fepA – Ferrienterobactin TonB-dependent receptor (Enterobactin outer-membrane receptor) in Citrobacter rodentium

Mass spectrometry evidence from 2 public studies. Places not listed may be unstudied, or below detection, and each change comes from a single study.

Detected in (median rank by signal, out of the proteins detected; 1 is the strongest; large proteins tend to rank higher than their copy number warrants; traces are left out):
colon epithelium (Mus musculus with Citrobacter rodentium)	no. 3900 of 6300 (1 study)

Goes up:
EpCAM+ colonic epithelial cells sorted from distal colon of C57BL/6 mice | wild-type C. rodentium-attached cells (6 dpi) vs uninfected | 30-fold (n=3)
EpCAM+ colonic epithelial cells sorted from distal colon of C57BL/6 mice | CRM12 C. rodentium-attached cells (6 dpi) vs uninfected | 7.3-fold (n=3)
EpCAM+ colonic epithelial cells sorted from distal colon of C57BL/6 mice | C. rodentium-attached vs non-attached cells, wild-type infection at 6 dpi | 10-fold (n=3)
EpCAM+ colonic epithelial cells sorted from distal colon of C57BL/6 mice | C. rodentium-attached vs non-attached cells, CRM12 infection at 6 dpi | 4-fold (n=3)